Neuronal acetylcholine receptor subunit beta-2 (CHRNB2) in Homo sapiens [P17787]

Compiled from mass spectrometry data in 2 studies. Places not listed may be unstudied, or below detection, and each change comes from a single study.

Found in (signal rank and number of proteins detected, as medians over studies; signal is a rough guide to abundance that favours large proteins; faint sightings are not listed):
• iPSC-derived neurons  #2500 of 8200 (2 studies, 560 to 4500)

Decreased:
• human KOLF2.1J iPSCs differentiated into neurons in culture | day 7 of neuronal differentiation vs undifferentiated iPSCs | 3.8× (n=5)
• human KOLF2.1J iPSCs differentiated into neurons in culture | day 10 of neuronal differentiation vs undifferentiated iPSCs | 6.3× (n=5)
• human KOLF2.1J iPSCs differentiated into neurons in culture | day 14 of neuronal differentiation vs undifferentiated iPSCs | 8.1× (n=5)
• human KOLF2.1J iPSCs differentiated into neurons in culture | day 21 of neuronal differentiation vs undifferentiated iPSCs | 6.1× (n=5)
• human KOLF2.1J iPSCs differentiated into neurons in culture | day 28 of neuronal differentiation vs undifferentiated iPSCs | 6× (n=5)